Drosophila melanogaster Dmel\CG13185 Midasin

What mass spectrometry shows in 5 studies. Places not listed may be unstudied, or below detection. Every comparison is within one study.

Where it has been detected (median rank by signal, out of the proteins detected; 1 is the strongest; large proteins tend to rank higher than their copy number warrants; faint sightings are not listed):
larva [#1000 of 5000 (1 study)]
prepupa [#1500 of 6900 (1 study)]

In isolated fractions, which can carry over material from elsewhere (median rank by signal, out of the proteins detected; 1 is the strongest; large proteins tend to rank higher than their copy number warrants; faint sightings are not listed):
Kc167 cells, nucleus [#760 of 3600 (1 study)]

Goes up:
dissected guts of adult male Drosophila melanogaster | P. entomophila infection (16 h) vs uninfected | 1.5-fold (n=5)
dissected guts of adult female Drosophila melanogaster | P. entomophila infection (16 h) vs uninfected | 1.9-fold (n=5)

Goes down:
indirect flight muscles of adult Drosophila melanogaster | salm knockdown vs wild type | 2-fold (n=2)

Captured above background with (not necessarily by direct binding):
anti-GFP pull-downs from ovaries of transgenic Drosophila melanogaster flies | Hrp48-GFP pull-down vs GFP alone | quantified only in Hrp48 (n=3)
anti-GFP pull-downs from ovaries of transgenic Drosophila melanogaster flies | Vasa-GFP pull-down vs GFP alone | quantified only in Vasa (n=3)